PE 31:1

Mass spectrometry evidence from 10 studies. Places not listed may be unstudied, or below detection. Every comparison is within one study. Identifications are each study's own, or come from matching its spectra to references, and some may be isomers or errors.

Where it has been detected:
  Huh-7 Lok cells (Homo sapiens); 2 studies
  eggs (Aedes albopictus); 1 study
  head (Drosophila melanogaster); 1 study
  Huh7 cells (Homo sapiens); 1 study
  22Rv1 cells (Homo sapiens); 1 study
  stool (Homo sapiens); 1 study
  feces (Mus musculus); 1 study
  kidney (Mus musculus); 1 study
  blood plasma (Mus musculus); 1 study
  retina (Mus musculus); 1 study
  sciatic nerve (Mus musculus); 1 study
  macrophages (Mus musculus); 1 study
  skeletal muscle (Mus musculus); 1 study